PPIC (Peptidyl-prolyl cis-trans isomerase) in Equus caballus

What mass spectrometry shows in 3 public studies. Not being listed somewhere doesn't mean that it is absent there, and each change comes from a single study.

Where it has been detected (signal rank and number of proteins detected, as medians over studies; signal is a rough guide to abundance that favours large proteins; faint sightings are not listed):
myofibroblasts [rank 1900 of 3200 (1 study)]
articular cartilage [rank 2000 of 3000 (1 study)]
superficial digital flexor tendon [rank 2800 of 4600 (1 study)]
common digital extensor tendon [rank 2700 of 3800 (1 study)]